# Plasmodium falciparum PF3D7_0810000 (Acyl-CoA binding protein, putative)

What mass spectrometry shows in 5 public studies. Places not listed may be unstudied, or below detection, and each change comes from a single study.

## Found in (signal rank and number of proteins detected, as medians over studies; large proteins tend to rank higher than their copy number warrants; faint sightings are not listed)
  cultured cells; rank 640 of 3800 (2 studies, 450 to 820)
  asexual blood stage (Plasmodium falciparum with Homo sapiens); rank 860 of 5900 (1 study)
  cultured cells (Plasmodium falciparum with Homo sapiens); rank 570 of 2500 (1 study)
  stage V gametocytes; rank 960 of 2300 (1 study)
  gametocytes; rank 2500 of 4300 (1 study)

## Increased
  rapamycin-induced RBX1 knockout vs DMSO, harvested at 44 h [asexual blood-stage Plasmodium falciparum 3D7 RBX1-HA DiCre parasites]: 1.7-fold (n=5)